# EVL HGNC Symbol in Bos taurus

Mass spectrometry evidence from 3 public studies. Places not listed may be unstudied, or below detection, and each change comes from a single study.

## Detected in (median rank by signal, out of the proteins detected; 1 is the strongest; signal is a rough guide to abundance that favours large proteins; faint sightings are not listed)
• peripheral blood lymphocytes — #1100 of 1900 (1 study)
• testis — #2600 of 4400 (1 study)
• anterior pituitary — #2600 of 3800 (1 study)